Title: Anion exchange protein 2 (Slc4a2) in Mus musculus

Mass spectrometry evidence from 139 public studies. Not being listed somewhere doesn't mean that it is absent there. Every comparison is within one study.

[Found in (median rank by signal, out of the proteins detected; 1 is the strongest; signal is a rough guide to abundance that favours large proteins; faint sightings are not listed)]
- gastric epithelial cells	rank 160 of 4400 (1 study)
- brain endothelial cells	rank 300 of 4900 (4 studies, 180 to 630)
- stomach	rank 600 of 7700 (3 studies, 500 to 3700)
- forebrain	rank 840 of 7600 (1 study)
- MIN6 cells	rank 1100 of 8300 (1 study)
- mini-oocytes	rank 1000 of 6000 (1 study)
- osteoclasts	rank 870 of 3400 (1 study)
- colon epithelial cells	rank 1300 of 6800 (3 studies, 1200 to 4000)
- colon epithelium (Mus musculus with Citrobacter rodentium)	rank 1600 of 6300 (1 study)
- Hepa 1-6 cells	rank 1800 of 7800 (1 study)
- proximal colon	rank 1600 of 5900 (1 study)
- podocytes	rank 1900 of 7400 (1 study)
- GT1-7 cells	rank 1400 of 3700 (1 study)
- naive CD4+ T cells	rank 1700 of 4500 (1 study)
- hepatoma cells	rank 2500 of 8600 (1 study)
- full-grown oocytes	rank 1800 of 4200 (1 study)
- bone marrow-derived macrophages	rank 2200 of 6200 (6 studies, 330 to 2900)
- induced regulatory T cells	rank 1800 of 3800 (1 study)
- pancreas	rank 2600 of 7400 (2 studies, 1700 to 3600)
- lung	rank 2600 of 7000 (9 studies, middle half 2500 to 4000)
- lung neutrophils	rank 2000 of 3800 (1 study)
- intestinal epithelial cells	rank 2800 of 7300 (1 study)
- liver sinusoidal endothelial cells	rank 2700 of 6500 (1 study)
- microglia	rank 2600 of 6100 (8 studies, middle half 1600 to 3800)
- liver endothelial cells	rank 2200 of 4100 (1 study)
- colon	rank 3200 of 8800 (3 studies, 2300 to 4800)
- large intestine	rank 3100 of 7300 (1 study)
- liver-recruited macrophages	rank 2400 of 4600 (1 study)
- intestinal crypts	rank 2300 of 4100 (1 study)
- γδT17 cells	rank 2900 of 6100 (1 study)
- cultured microglia	rank 3200 of 7000 (1 study)
- mast cells	rank 3100 of 6600 (1 study)
- RAW264.7 cells	rank 3100 of 6200 (1 study)
- NIH-3T3 cells	rank 3300 of 6800 (1 study)
- epididymal white adipose tissue	rank 3300 of 6700 (2 studies, 2700 to 4000)
- spleen	rank 3800 of 8700 (2 studies, 3800 to 3900)
- preosteoclasts	rank 3100 of 5600 (1 study)
- bone marrow neutrophils	rank 2700 of 4100 (2 studies, 2600 to 2700)
- MEF cells	rank 3000 of 5100 (1 study)
- kidney	rank 3300 of 5900 (8 studies, middle half 3200 to 3600)
- distal colon	rank 3300 of 6000 (1 study)
- glomerulus	rank 3700 of 7200 (2 studies, 3600 to 3700)
- glomeruli	rank 4400 of 9700 (1 study)
- fibroblasts	rank 4000 of 7900 (1 study)
- lymph node T cells	rank 3800 of 7000 (1 study)
- kidney glomerulus	rank 4300 of 8800 (1 study)
- immortalized bone marrow-derived macrophages	rank 3600 of 6300 (1 study)
- BV-2 cells	rank 3600 of 6200 (3 studies, 1600 to 4100)
- MutuDC cells	rank 3700 of 6400 (1 study)
- IMG microglial cells	rank 4100 of 7700 (2 studies, 3800 to 4300)
- J774A.1 cells	rank 3600 of 5900 (1 study)
- MH22a cells	rank 3800 of 6300 (1 study)
- hippocampus	rank 3900 of 6700 (5 studies, 2900 to 4400)
- pancreatic cancer cells	rank 4100 of 7100 (1 study)
- gonadal white adipocytes	rank 4300 of 7600 (1 study)
- spinal cord macrophages	rank 4500 of 8400 (1 study)
- dorsal root ganglion	rank 4700 of 8800 (2 studies, 4500 to 4800)
- embryonic fibroblasts	rank 4200 of 7100 (8 studies, middle half 3700 to 4800)
- BMA3.1A7 cells	rank 3700 of 5500 (1 study)
- CD8+ T cells	rank 4500 of 7700 (2 studies, 4500 to 4600)
- intestine	rank 4600 of 7800 (2 studies, 3800 to 5400)
- thymus	rank 4600 of 7900 (2 studies, 4200 to 5000)
- T cells	rank 4100 of 6100 (1 study)
- kidney tubules	rank 4300 of 6600 (1 study)
- liver	rank 5000 of 8700 (4 studies, 4200 to 5300)
- testis	rank 4900 of 8400 (3 studies, 3500 to 7200)
- visceral adipose tissue	rank 5100 of 8700 (1 study)
- gonadal adipose tissue	rank 4400 of 6400 (1 study)
- bone marrow	rank 4900 of 7600 (2 studies, 4100 to 5700)
- brain	rank 5000 of 7700 (6 studies, 3900 to 5600)
- cortex	rank 4600 of 6700 (1 study)
- C2C12 cells	rank 4800 of 7200 (1 study)
- B16-F10 cells	rank 5000 of 7400 (1 study)
- cerebral cortex	rank 5400 of 8600 (1 study)
- subcutaneous adipose tissue	rank 5400 of 8700 (1 study)
- ovary	rank 5400 of 7900 (1 study)

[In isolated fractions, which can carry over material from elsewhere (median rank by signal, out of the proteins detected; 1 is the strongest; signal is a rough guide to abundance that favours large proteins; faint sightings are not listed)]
- M1 myeloid leukemia cells, cell surface	rank 93 of 800 (1 study)
- embryonic stem cells, cell surface	rank 100 of 1000 (1 study)
- B16-F1 cells, extracellular vesicles	rank 140 of 1500 (1 study)
- B16-F1R2 cells, extracellular vesicles	rank 160 of 1500 (1 study)
- B16-F10 cells, extracellular vesicles	rank 210 of 1500 (1 study)
- GT1-7 cells, mitochondria	rank 350 of 3400 (1 study)
- GT1-7 cells, light organelle pellet	rank 380 of 3500 (1 study)
- bone marrow-derived macrophages, phagosomes	rank 340 of 2100 (1 study)
- hippocampus, synaptosomes	rank 2200 of 8100 (1 study)

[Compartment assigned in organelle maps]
- plasma membrane	E14TG2a cells

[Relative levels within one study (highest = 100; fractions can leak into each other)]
- brain 100, kidney 88, liver 51
- stomach 100, lung 12, heart 10, large intestine 9, down to subcutaneous white adipose tissue 4
- fractions of 4T1 cells: motile vesicles 100, blebbisomes 80, 2800 g pellet 56, small extracellular vesicles 43, down to large extracellular vesicles 36

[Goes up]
- splenic follicular B cells from mice, sorted and activated in culture with anti-IgM and IL-4 for 24 h | Myc knockout vs control | 2.4x (n=3)
- B cells purified from lymph nodes of adult C57BL/6 mice | anti-CD40 (40 h) vs naive | 2.1x (n=3)
- B cells purified from lymph nodes of adult C57BL/6 mice | anti-CD40 + IL-4 (40 h) vs naive | 1.6x (n=3)
- cytoplasmic fraction of bone marrow cells from INR leukemic mice co-cultured with bone marrow endothelial cells | Compound 27 Elovl1 inhibitor (5 days) vs vehicle | 1.7x (n=3)
- membrane fraction of bone marrow cells from INR leukemic mice co-cultured with bone marrow endothelial cells | Compound 27 Elovl1 inhibitor (7 days) vs vehicle | 1.5x (n=3)
- primary CD4+ T cells from mice transduced with a Foxk1 vector vs primary CD4+ T cells from mice transduced with an empty vector | FOXK1 overexpression vs empty vector, both activated with CD3/CD28 for 48 h | 1.5x (n=4)
- in vitro activated cytotoxic T lymphocytes from mouse, maintained in IL-2 | Usp30 knockout vs wild type, IL-2 maintained | 4.3x (n=4)
- in vitro activated cytotoxic T lymphocytes from mouse, maintained in IL-2 | Usp30 knockout vs wild type, both restimulated with anti-CD3 for 4.5 h | 3.1x (n=4)
- in vitro activated cytotoxic T lymphocytes from mouse, maintained in IL-2 | Usp30 knockout vs wild type, both restimulated with anti-CD3 for 4.5 h plus cycloheximide | 2.2x (n=4)
- mouse embryonic fibroblasts and early iPSC colonies during reprogramming with Yamanaka factors | CYLD-deficient vs wild-type, day 3 of reprogramming | 1.5x (n=3)
- kidney of C57BL/6J mice | 4 weeks vs 1 week of age | 3.3x (n=10)
- mouse embryonic fibroblast (MEF) cells | osmotic stress (sucrose 450 mosm/L, 24 h) vs control medium, both mock transfected | 3.7x (n=5)
- mouse embryonic fibroblast (MEF) cells | osmotic stress (sucrose 450 mosm/L, 24 h) vs control medium, both Bpgm knockdown | 4x (n=5)
- mouse MH22a hepatoma cells | tirapazamine-resistant subline (kept in 5 µM tirapazamine) vs parental line | 1.9x (n=3)
- oocyte-like cells (mini-oocytes) induced in culture from mouse embryonic stem cells vs fully grown oocytes collected from ovaries of mice | 4F mini-oocytes (day 21) vs in vivo fully grown oocytes | 3.2x (n=3)
- oocyte-like cells (mini-oocytes) induced in culture from mouse embryonic stem cells vs fully grown oocytes collected from ovaries of mice | 8F mini-oocytes (day 21) vs in vivo fully grown oocytes | 6.2x (n=3)
- pancreatic islets of female mice | beta-cell Vps41 knockout vs floxed control | 3.6x (n=3)
- primary hepatocytes isolated from liver of adult male C57BL/6NTac mice and 2D-cultured vs liver of adult male C57BL/6NTac mice | 24 h 2D culture of primary hepatocytes vs whole liver | 1.7x (n=8)
- sorted male germ cells from mouse testis | zygotene vs leptotene spermatocytes | 1.7x (n=3)
- spleen of C57BL/6J mice | 4 weeks vs 1 week of age | 1.9x (n=10)

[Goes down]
- mouse embryonic fibroblasts and early iPSC colonies during reprogramming with Yamanaka factors | day 3 vs day 0 of reprogramming, wild-type | 1.7x (n=3)
- ileum of mice | treated vs untreated | 2.1x (n=8)
- mouse MBEC4 brain microvascular endothelial cells | low arginine vs normal arginine medium, both with DMSO | 2.2x (n=3)
- mouse MBEC4 brain microvascular endothelial cells | low arginine vs normal arginine medium, both with GCN2iB | 2.5x (n=3)
- allograft tumors of mouse melanoma cells grown in C57BL/6 mice | Ndufs4 knockout vs non-targeting control | 1.6x (n=4)
- pancreas of mice | cerulein-induced acute pancreatitis vs sham | 1.6x (n=6)
- right ventricle of mice | Pkp2 conditional knockout vs control | 1.5x (n=5)

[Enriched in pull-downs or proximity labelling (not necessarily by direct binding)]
- anti-GR ChIP pull-downs from mouse embryonic fibroblasts | anti-GR pull-down vs IgG pull-down, in wild-type cells | quantified only in wild-type GR (n=3)

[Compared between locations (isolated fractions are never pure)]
- extracellular vesicles from mouse 4T1 breast cancer cells | MoVes vs small EVs | 2.2x higher (n=3)
- extracellular vesicles from mouse 4T1 breast cancer cells | MoVes vs large EVs | 2.1x higher (n=3)
- Mus musculus | isolated brain endothelial cells vs full brain tissue | 67x higher (n=4)
- Mus musculus | distal vs proximal colon epithelium | quantified only in proximal colon (n=4)
- Mus musculus | liver vs brain | 2x lower (n=2)
- Mus musculus nuclear extract | lung vs liver, ZT7 | 3.8x higher (n=3)
- Mus musculus nuclear extract | lung vs liver, ZT10 | 8.1x higher (n=3)

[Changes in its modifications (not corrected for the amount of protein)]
- S144 phosphorylation (P13808): mouse Ba/F3 pro-B cells expressing JAK2 | JAK2 V617F vs wild-type JAK2, both untreated | 2.2x higher (n=4)
- S439 phosphorylation (P13808): mouse Ba/F3 pro-B cells expressing JAK2 | JAK2 V617F vs wild-type JAK2, both untreated | 1.8x lower (n=4)
- S442 phosphorylation (P13808): mouse Ba/F3 pro-B cells expressing JAK2 | JAK2 V617F vs wild-type JAK2, both untreated | 1.7x lower (n=4)
- S442 phosphorylation (P13808): mouse NMuMG mammary epithelial cells stably expressing the indicated construct | Fgfr2 lacking exon 18 vs full-length Fgfr2 | 1.6x lower (n=4)
- S445 phosphorylation (P13808): mouse Ba/F3 pro-B cells expressing JAK2 | JAK2 V617F vs wild-type JAK2, both untreated | 1.8x lower (n=4)
- S445 phosphorylation (P13808): mouse NMuMG mammary epithelial cells stably expressing the indicated construct | full-length Fgfr2 overexpression vs GFP | quantified only in Fgfr2-FL (n=4)
- S445 phosphorylation (P13808): mouse NMuMG mammary epithelial cells stably expressing the indicated construct | Fgfr2 lacking exon 18 vs full-length Fgfr2 | 1.6x lower (n=4)
- T148 phosphorylation (P13808): mouse 3T3-L1 adipocytes differentiated in culture | TNF vs untreated, both insulin-stimulated | 3.5x higher (n=4)
- T472 phosphorylation (P13808): mouse 3T3-L1 adipocytes differentiated in culture | insulin (100 nM, 10 min) vs no insulin, in MPQ-treated cells | quantified only in MPQ insulin (n=4)
- Y229 phosphotyrosine (P13808): mouse NMuMG mammary epithelial cells stably expressing the indicated construct | Fgfr2 lacking exon 18 vs full-length Fgfr2 | 2.6x lower (n=3)